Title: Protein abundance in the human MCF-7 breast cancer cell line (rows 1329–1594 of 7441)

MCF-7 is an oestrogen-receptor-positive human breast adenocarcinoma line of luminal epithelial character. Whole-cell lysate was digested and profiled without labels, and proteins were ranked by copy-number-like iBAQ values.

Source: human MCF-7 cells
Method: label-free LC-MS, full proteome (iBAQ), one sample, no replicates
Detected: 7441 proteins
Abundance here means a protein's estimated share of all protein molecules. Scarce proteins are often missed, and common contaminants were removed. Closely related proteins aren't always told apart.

GLRX3 (Glutaredoxin-3): 110 ppm; AP3B1 (AP-3 complex subunit beta-1): 110 ppm; H3BN98 (40S ribosomal protein S15a): 110 ppm; LXN (Latexin): 110 ppm; NCBP1 (Nuclear cap-binding protein subunit 1): 110 ppm; P4HA1 (Prolyl 4-hydroxylase subunit alpha-1): 110 ppm; CHORDC1 (Cysteine and histidine-rich domain-containing protein 1): 110 ppm; TMEM33 (Transmembrane protein 33): 110 ppm; ZNRD2 (Protein ZNRD2): 110 ppm; GATAD2A (Transcriptional repressor p66-alpha): 110 ppm; MRPS34 (Small ribosomal subunit protein mS34): 110 ppm; TARS2 (Threonine--tRNA ligase, mitochondrial): 110 ppm; GCLC (Glutamate--cysteine ligase catalytic subunit): 110 ppm; UCHL5 (Ubiquitin carboxyl-terminal hydrolase isozyme L5): 110 ppm; MEPCE (7SK snRNA methylphosphate capping enzyme): 110 ppm; BTF3L4 (Transcription factor BTF3 homolog 4): 110 ppm; ATF1/CREM (Cyclic AMP-dependent transcription factor ATF-1): 110 ppm; NUP210 (Nuclear pore membrane glycoprotein 210): 110 ppm; THYN1 (Thymocyte nuclear protein 1): 110 ppm; PTPA (Serine/threonine-protein phosphatase 2A activator): 110 ppm; TMEM63A (Mechanosensitive cation channel TMEM63A): 110 ppm.
SRRT (Serrate RNA effector molecule homolog): 110 ppm; VCL (Vinculin): 110 ppm; RAB13 (Ras-related protein Rab-13): 110 ppm; RBM17 (Splicing factor 45): 110 ppm; RDH11 (Retinol dehydrogenase 11): 110 ppm; MRPL53 (Large ribosomal subunit protein mL53): 110 ppm; STK24 (Serine/threonine-protein kinase 24): 110 ppm; CDK5 (Cyclin-dependent kinase 5): 110 ppm; FUNDC2 (FUN14 domain-containing protein 2): 110 ppm; SEC61G (Protein transport protein Sec61 subunit gamma): 110 ppm; TSPYL5 (Testis-specific Y-encoded-like protein 5): 110 ppm; FKBP10 (Peptidyl-prolyl cis-trans isomerase FKBP10): 110 ppm; SNX27 (Sorting nexin-27): 110 ppm; MYOF (Myoferlin): 110 ppm; GEMIN5 (Gem-associated protein 5): 110 ppm; YTHDF3 (YTH domain-containing family protein 3): 110 ppm; SMARCA4 (SWI/SNF-related matrix-associated actin-dependent regulator of chromatin subfamily A member 4): 110 ppm; MVD (Diphosphomevalonate decarboxylase): 110 ppm; ITPK1 (Inositol-tetrakisphosphate 1-kinase): 110 ppm; SSR1 (Translocon-associated protein subunit alpha): 110 ppm; ADSL (Adenylosuccinate lyase): 110 ppm.
UBXN7 (UBX domain-containing protein 7): 110 ppm; MOB1A/MOB1B (MOB kinase activator 1A): 110 ppm; GNG12 (Guanine nucleotide-binding protein G(I)/G(S)/G(O) subunit gamma-12): 110 ppm; HGS (Hepatocyte growth factor-regulated tyrosine kinase substrate): 110 ppm; WRNIP1 (ATPase WRNIP1): 110 ppm; RO60 (RNA-binding protein RO60): 110 ppm; EEA1 (Early endosome antigen 1): 110 ppm; IPO5 (Importin-5): 110 ppm; FAM120A (Constitutive coactivator of PPAR-gamma-like protein 1): 110 ppm; CLPP (ATP-dependent Clp protease proteolytic subunit, mitochondrial): 110 ppm; PRPF31 (U4/U6 small nuclear ribonucleoprotein Prp31): 110 ppm; ATXN7L3B (Ataxin-7-like protein 3B): 110 ppm; RHOB (Rho-related GTP-binding protein RhoB): 110 ppm; SNX5 (Sorting nexin-5): 110 ppm; TRIM33 (E3 ubiquitin-protein ligase TRIM33): 100 ppm; CCAR1 (Cell division cycle and apoptosis regulator protein 1): 100 ppm; WBP2 (WW domain-binding protein 2): 100 ppm; PYGB (Glycogen phosphorylase, brain form): 100 ppm; PTGES2 (Prostaglandin E synthase 2): 100 ppm; TOR1AIP1 (Torsin-1A-interacting protein 1): 100 ppm; THOC6 (THO complex subunit 6): 100 ppm.
PPP2CA (Serine/threonine-protein phosphatase 2A catalytic subunit alpha isoform): 100 ppm; BASP1 (Brain acid soluble protein 1): 100 ppm; PAFAH1B1 (Platelet-activating factor acetylhydrolase IB subunit beta): 100 ppm; RFC3 (Replication factor C subunit 3): 100 ppm; CPT2 (Carnitine O-palmitoyltransferase 2, mitochondrial): 100 ppm; SERPINB1 (Leukocyte elastase inhibitor): 100 ppm; PSMG1 (Proteasome assembly chaperone 1): 100 ppm; EIF1AD (Probable RNA-binding protein EIF1AD): 100 ppm; NCKAP1 (Nck-associated protein 1): 100 ppm; PRPF40A (Pre-mRNA-processing factor 40 homolog A): 100 ppm; CTNND1 (Catenin delta-1): 100 ppm; EBNA1BP2 (Probable rRNA-processing protein EBP2): 100 ppm; GLB1 (Beta-galactosidase): 100 ppm; FAM162A (Protein FAM162A): 100 ppm; TBCD (Tubulin-specific chaperone D): 100 ppm; JUP (Junction plakoglobin): 100 ppm; MRPS22 (Small ribosomal subunit protein mS22): 100 ppm; ITPA (Inosine triphosphate pyrophosphatase): 100 ppm; SEC24C (Protein transport protein Sec24C): 100 ppm; CSK (Tyrosine-protein kinase CSK): 100 ppm; GNL1 (Guanine nucleotide-binding protein-like 1): 100 ppm.
SMN1 (Survival motor neuron protein): 100 ppm; NHLRC2 (NHL repeat-containing protein 2): 100 ppm; PRPF38B (Pre-mRNA-splicing factor 38B): 100 ppm; MAP4 (Microtubule-associated protein 4): 100 ppm; CDC73 (Parafibromin): 100 ppm; NUP50 (Nuclear pore complex protein Nup50): 100 ppm; COX5A (Cytochrome c oxidase subunit 5A, mitochondrial): 100 ppm; MOCS2 (Molybdopterin synthase sulfur carrier subunit): 100 ppm; SUMF2 (Inactive C-alpha-formylglycine-generating enzyme 2): 100 ppm; CRKL (Crk-like protein): 100 ppm; ZNF207 (BUB3-interacting and GLEBS motif-containing protein ZNF207): 100 ppm; UBXN1 (UBX domain-containing protein 1): 100 ppm; PABPC4 (Polyadenylate-binding protein 4): 100 ppm; RING1 (E3 ubiquitin-protein ligase RING1): 100 ppm; HEATR6 (HEAT repeat-containing protein 6): 100 ppm; PAAF1 (Proteasomal ATPase-associated factor 1): 99 ppm; CDC5L (Cell division cycle 5-like protein): 99 ppm; MSH6 (DNA mismatch repair protein Msh6): 99 ppm; UQCRC1 (Cytochrome b-c1 complex subunit 1, mitochondrial): 99 ppm; TM9SF4 (Transmembrane 9 superfamily member 4): 99 ppm; ZRANB2 (Zinc finger Ran-binding domain-containing protein 2): 99 ppm.
HNRNPUL2 (Heterogeneous nuclear ribonucleoprotein U-like protein 2): 99 ppm; POLR2E (DNA-directed RNA polymerases I, II, and III subunit RPABC1): 99 ppm; ARF5 (ADP-ribosylation factor 5): 99 ppm; POLR1D (DNA-directed RNA polymerases I and III subunit RPAC2): 99 ppm; DCK (Deoxycytidine kinase): 98 ppm; SPTBN1 (Spectrin beta chain, non-erythrocytic 1): 98 ppm; MRPL18 (Large ribosomal subunit protein uL18m): 98 ppm; TXNIP (Thioredoxin-interacting protein): 98 ppm; ATL3 (Atlastin-3): 98 ppm; SHPK (Sedoheptulokinase): 97 ppm; PTPN11 (Tyrosine-protein phosphatase non-receptor type 11): 97 ppm; IDE (Insulin-degrading enzyme): 97 ppm; THOP1 (Thimet oligopeptidase): 97 ppm; ATG3 (Ubiquitin-like-conjugating enzyme ATG3): 97 ppm; TSNAX (Translin-associated protein X): 97 ppm; CHMP2B (Charged multivesicular body protein 2b): 97 ppm; RBM28 (RNA-binding protein 28): 96 ppm; DHODH (Dihydroorotate dehydrogenase (quinone), mitochondrial): 96 ppm; CHTOP (Chromatin target of PRMT1 protein): 96 ppm; CNBP (CCHC-type zinc finger nucleic acid binding protein): 96 ppm; PDS5A (Sister chromatid cohesion protein PDS5 homolog A): 96 ppm.
SDC4 (Syndecan-4): 96 ppm; DHPS (Deoxyhypusine synthase): 95 ppm; PAWR (PRKC apoptosis WT1 regulator protein): 95 ppm; STXBP3 (Syntaxin-binding protein 3): 95 ppm; TUBB2A (Tubulin beta-2A chain): 95 ppm; YTHDF2 (YTH domain-containing family protein 2): 95 ppm; USP7 (Ubiquitin carboxyl-terminal hydrolase 7): 95 ppm; CAPNS1 (Calpain small subunit 1): 95 ppm; PPIC (Peptidyl-prolyl cis-trans isomerase C): 95 ppm; REEP6 (Receptor expression-enhancing protein): 95 ppm; ATP6V1C1 (V-type proton ATPase subunit C 1): 95 ppm; CLPB (Mitochondrial disaggregase): 94 ppm; DPYSL3 (Dihydropyrimidinase-related protein 3): 94 ppm; METTL1 (tRNA (guanine-N(7)-)-methyltransferase): 94 ppm; MRPL38 (Large ribosomal subunit protein mL38): 94 ppm; MRPL39 (Large ribosomal subunit protein mL39): 94 ppm; ACAT2 (Acetyl-CoA acetyltransferase, cytosolic): 94 ppm; PRPS1 (Ribose-phosphate pyrophosphokinase 1): 94 ppm; NPM3 (Nucleoplasmin-3): 94 ppm; CARM1 (Histone-arginine methyltransferase CARM1): 94 ppm; BRK1 (Protein BRICK1): 94 ppm.
RPP30 (Ribonuclease P protein subunit p30): 94 ppm; PMM2 (Phosphomannomutase 2): 94 ppm; SPINT2 (Kunitz-type protease inhibitor 2): 94 ppm; KLC1 (Kinesin light chain 1): 94 ppm; SSR4 (Translocon-associated protein subunit delta): 94 ppm; CKAP5 (Cytoskeleton-associated protein 5): 94 ppm; PPP1R13L (RelA-associated inhibitor): 93 ppm; DCAF7 (DDB1- and CUL4-associated factor 7): 93 ppm; PEX11B (Peroxisomal membrane protein 11B): 93 ppm; CSTF1 (Cleavage stimulation factor subunit 1): 93 ppm; NT5DC1 (5'-nucleotidase domain-containing protein 1): 93 ppm; EXOSC4 (Exosome complex component RRP41): 93 ppm; RANGAP1 (Ran GTPase-activating protein 1): 93 ppm; YBX2 (Y-box-binding protein 2): 93 ppm; FAM98B (Protein FAM98B): 93 ppm; BDH1 (D-beta-hydroxybutyrate dehydrogenase, mitochondrial): 93 ppm; ATXN3 (Ataxin-3): 93 ppm; GFM1 (Elongation factor G, mitochondrial): 93 ppm; CCDC47 (PAT complex subunit CCDC47): 93 ppm; RFC2 (Replication factor C subunit 2): 93 ppm; SLC25A1 (Tricarboxylate transport protein, mitochondrial): 93 ppm.
PICALM (Phosphatidylinositol-binding clathrin assembly protein): 92 ppm; NKRF (NF-kappa-B-repressing factor): 92 ppm; DKC1 (H/ACA ribonucleoprotein complex subunit DKC1): 92 ppm; SEPTIN8 (Septin-8): 92 ppm; HNRNPDL (Heterogeneous nuclear ribonucleoprotein D-like): 92 ppm; HSPBP1 (Hsp70-binding protein 1): 92 ppm; SLC25A13 (Electrogenic aspartate/glutamate antiporter SLC25A13, mitochondrial): 92 ppm; EDC4 (Enhancer of mRNA-decapping protein 4): 91 ppm; MAPK1 (Mitogen-activated protein kinase 1): 91 ppm; FARSA (Phenylalanine--tRNA ligase alpha subunit): 91 ppm; PMPCA (Mitochondrial-processing peptidase subunit alpha): 91 ppm; RAP1GDS1 (Rap1 GTPase-GDP dissociation stimulator 1): 91 ppm; SMARCD2 (SWI/SNF-related matrix-associated actin-dependent regulator of chromatin subfamily D member 2): 91 ppm; VTI1B (Vesicle transport through interaction with t-SNAREs homolog 1B): 91 ppm; LRBA (Lipopolysaccharide-responsive and beige-like anchor protein): 91 ppm; AIP (AH receptor-interacting protein): 91 ppm; PCYOX1 (Prenylcysteine oxidase 1): 91 ppm; MRPS17 (Small ribosomal subunit protein uS17m): 91 ppm; EEF1E1 (Eukaryotic translation elongation factor 1 epsilon-1): 91 ppm; CMC1 (COX assembly mitochondrial protein homolog): 90 ppm; ATG12 (Ubiquitin-like protein ATG12): 90 ppm.
SELENOF (Selenoprotein F): 90 ppm; DNM1L (Dynamin-1-like protein): 90 ppm; TIPRL (TIP41-like protein): 90 ppm; IK (Protein Red): 90 ppm; PPIE (Peptidyl-prolyl cis-trans isomerase E): 90 ppm; RNF114 (E3 ubiquitin-protein ligase RNF114): 90 ppm; DUSP23 (Dual specificity protein phosphatase 23): 90 ppm; RDX (Radixin): 90 ppm; UQCRFS1/UQCRFS1P1 (Cytochrome b-c1 complex subunit Rieske, mitochondrial): 90 ppm; SLC26A2 (Sulfate transporter): 90 ppm; HSD17B12 (Very-long-chain 3-oxoacyl-CoA reductase): 89 ppm; PTPRF (Receptor-type tyrosine-protein phosphatase F): 89 ppm; MARK2 (Serine/threonine-protein kinase MARK2): 89 ppm; LSM1 (U6 snRNA-associated Sm-like protein LSm1): 89 ppm; CDK9 (Cyclin-dependent kinase 9): 89 ppm; RPIA (Ribose-5-phosphate isomerase): 89 ppm; FTH1 (Ferritin heavy chain): 89 ppm; HEBP2 (Heme-binding protein 2): 89 ppm; MRPS2 (Small ribosomal subunit protein uS2m): 89 ppm; SF3B6 (Splicing factor 3B subunit 6): 89 ppm; OSTC (Oligosaccharyltransferase complex subunit OSTC): 89 ppm.
SEC23A (Protein transport protein Sec23A): 88 ppm; DCTN1 (Dynactin subunit 1): 88 ppm; CDIPT (CDP-diacylglycerol--inositol 3-phosphatidyltransferase): 88 ppm; VPS26A (Vacuolar protein sorting-associated protein 26A): 88 ppm; LDAF1 (Lipid droplet assembly factor 1): 88 ppm; ARPC5L (Actin-related protein 2/3 complex subunit 5-like protein): 88 ppm; FKBP5 (Peptidyl-prolyl cis-trans isomerase FKBP5): 88 ppm; BCAS2 (Pre-mRNA-splicing factor SPF27): 88 ppm; DNAJC2 (DnaJ homolog subfamily C member 2): 88 ppm; PTK7 (Inactive tyrosine-protein kinase 7): 88 ppm; NOP16 (Nucleolar protein 16): 87 ppm; AGPAT2 (1-acyl-sn-glycerol-3-phosphate acyltransferase beta): 87 ppm; PGM1 (Phosphoglucomutase-1): 87 ppm; GFUS (GDP-L-fucose synthase): 87 ppm; MAD2L1 (Mitotic spindle assembly checkpoint protein MAD2A): 87 ppm; NAE1 (NEDD8-activating enzyme E1 regulatory subunit): 87 ppm; CAP2 (Adenylyl cyclase-associated protein 2): 87 ppm; LIN7C (Protein lin-7 homolog C): 87 ppm; DAP3 (Small ribosomal subunit protein mS29): 87 ppm; CTSB (Cathepsin B): 87 ppm; FECH (Ferrochelatase, mitochondrial): 87 ppm.
HEXA (Beta-hexosaminidase subunit alpha): 86 ppm; GTF2F2 (General transcription factor IIF subunit 2): 86 ppm; TOMM34 (Mitochondrial import receptor subunit TOM34): 86 ppm; ERMP1 (Endoplasmic reticulum metallopeptidase 1): 86 ppm; CDK4 (Cyclin-dependent kinase 4): 86 ppm; SLC29A1 (Equilibrative nucleoside transporter 1): 86 ppm; ORMDL2 (ORM1-like protein 2): 86 ppm; ARL2 (ADP-ribosylation factor-like protein 2): 86 ppm; CLUH (Clustered mitochondria protein homolog): 86 ppm; HSPA14 (Heat shock 70 kDa protein 14): 86 ppm; LETM1 (Mitochondrial proton/calcium exchanger protein): 86 ppm; ASNS (Asparagine synthetase [glutamine-hydrolyzing]): 86 ppm; NDUFB10 (NADH dehydrogenase [ubiquinone] 1 beta subcomplex subunit 10): 86 ppm; PLBD2 (Putative phospholipase B-like 2): 86 ppm; NHP2 (H/ACA ribonucleoprotein complex subunit 2): 86 ppm; PGAM5 (Serine/threonine-protein phosphatase PGAM5, mitochondrial): 86 ppm; KPNA3 (Importin subunit alpha-4): 85 ppm; DYNLT1 (Dynein light chain Tctex-type 1): 85 ppm; PES1 (Pescadillo homolog): 85 ppm; MPST (3-mercaptopyruvate sulfurtransferase): 85 ppm; MICOS13 (MICOS complex subunit MIC13): 85 ppm.
SEC13 (Protein SEC13 homolog): 85 ppm; TACO1 (Translational activator of cytochrome c oxidase 1): 85 ppm; NDUFA6 (NADH dehydrogenase [ubiquinone] 1 alpha subcomplex subunit 6): 85 ppm; TWF1 (Twinfilin-1): 85 ppm; GPHN (Gephyrin): 85 ppm; SRSF10 (Serine/arginine-rich splicing factor 10): 85 ppm; LIG1 (DNA ligase 1): 85 ppm; NACC1 (Nucleus accumbens-associated protein 1): 85 ppm; ALDH3A2 (Aldehyde dehydrogenase family 3 member A2): 84 ppm; SLC7A5 (Large neutral amino acids transporter small subunit 1): 84 ppm; CTSA (Lysosomal protective protein): 84 ppm; RALY (RNA-binding protein Raly): 84 ppm; ALDH5A1 (Succinate-semialdehyde dehydrogenase, mitochondrial): 84 ppm; AAMDC (Mth938 domain-containing protein): 84 ppm.